# Sulfate anion transporter 1 (Slc26a1), Mus musculus

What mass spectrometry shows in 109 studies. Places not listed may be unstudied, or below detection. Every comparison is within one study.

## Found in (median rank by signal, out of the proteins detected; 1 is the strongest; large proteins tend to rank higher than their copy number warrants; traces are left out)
kidney tubules; no. 1000 of 6100 (2 studies, 870 to 1200)
liver; no. 1600 of 5000 (80 studies, middle half 1300 to 1900)
kidney; no. 1800 of 5200 (21 studies, middle half 1500 to 2300)
hepatocytes; no. 2200 of 6600 (3 studies, 940 to 2600)
primary hepatocytes; no. 2200 of 4900 (2 studies, 1900 to 2400)
glomerulus; no. 2800 of 4200 (3 studies, 1900 to 3600)
liver-recruited macrophages; no. 3200 of 4600 (1 study)
brain; no. 4300 of 8300 (2 studies, 3700 to 4900)
kidney glomerulus; no. 5400 of 8800 (1 study)

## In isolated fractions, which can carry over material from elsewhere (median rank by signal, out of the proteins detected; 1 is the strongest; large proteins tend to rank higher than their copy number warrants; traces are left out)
kidney, integral membranes; no. 310 of 1700 (1 study)
liver, cytoplasm; no. 1400 of 6600 (1 study)

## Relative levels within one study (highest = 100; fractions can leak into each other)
liver 100, kidney 76, brain 18
kidney 100
liver 100, kidney 74, brain 24
kidney 100, liver 64, spleen 22

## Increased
kidney of C57BL/6J mice | 4 weeks vs 1 week of age | 3.4× (n=10)
Lin-negative leukemia stem cells sorted from spleens of leukemic mice | Slc6a6 (TauT) knockout vs wild type | 2.2× (n=5)
liver of C57BL/6J mice | 4 weeks vs 1 week of age | 1.7× (n=10)
cytoplasmic fraction of livers from 3-month-old C57BL/6 mice | p62 T352A knock-in vs p62 wild type, both with hepatocyte Atg7 knockout | 2.6×
liver of mice | long-acting glucagon analogue vs vehicle, chow diet | 1.6× (n=4)
liver of mice | treadmill exercise training vs sedentary, both on a high-fat diet | 1.5× (n=8)
primary hepatocytes isolated from liver of adult male C57BL/6NTac mice and 2D-cultured vs liver of adult male C57BL/6NTac mice | 24 h 2D culture of primary hepatocytes vs whole liver | 1.8× (n=8)

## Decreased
kidney of mice with hepatocyte-specific Uox deletion and control mice | liver-specific Uox knockout vs control | 1.5× (n=6)
mitochondria isolated from liver of adult C3H/HeJ mice | DEN-induced tumor vs saline-treated liver | 5.8× (n=8)
mitochondria isolated from liver of adult C3H/HeJ mice | DEN-induced tumor vs nontumor tissue of DEN-treated mice | 4.1× (n=9)
livers of adult female mice after 24 h fasting | hepatocyte Tsc1 knockout with RagA GTP vs wild type | 1.7× (n=4)
liver of mice | advanced NASH (fibrotic) vs normal | 1.7× (n=8)
liver of mice | Suox knockout vs wild type | 1.7× (n=5)
cytoplasmic fraction of livers from 3-month-old C57BL/6 mice | hepatocyte-specific Atg7 knockout vs control | 3×
cytoplasmic fraction of livers from 3-month-old C57BL/6 mice | hepatocyte Atg7 knockout with p62 S351A vs control | 2.4×
liver of mice | high-fat diet vs normal chow diet | 1.8× (n=8)

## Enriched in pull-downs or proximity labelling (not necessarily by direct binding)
ChIP pull-downs of crosslinked chromatin from mouse liver | TRF2 ChIP vs IgG ChIP | 12× (n=4)

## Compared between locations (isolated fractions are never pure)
Mus musculus | kidney vs brain | 4.1× higher (n=2)
Mus musculus | kidney vs brain | 3× higher (n=2)
Mus musculus nuclear extract | kidney vs liver, ZT4 | 3× lower (n=3)
Mus musculus nuclear extract | kidney vs liver, ZT7 | 3.4× lower (n=3)
Mus musculus | liver vs brain | 5.5× higher (n=2)
Mus musculus | liver vs brain | 4.1× higher (n=2)
Mus musculus | lung vs kidney | quantified only in kidney (n=3)
Mus musculus nuclear extract | lung vs liver, ZT7 | quantified only in Liver ZT7 (n=3)
Mus musculus nuclear extract | lung vs liver, ZT10 | quantified only in Liver ZT10 (n=3)

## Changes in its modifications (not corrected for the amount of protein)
S587 phosphorylation (P58735): liver of mice | long-acting glucagon analogue vs vehicle, chow diet | 1.5× higher (n=4)
T13 phosphorylation (P58735): liver of mice | AgRP neuron-activating transgene vs control genotype, both with intact Npy, 4 h stimulation | 3.2× higher (n=6)
T13 phosphorylation (P58735): liver of mice | long-acting glucagon analogue vs vehicle, chow diet | 2.7× higher (n=4)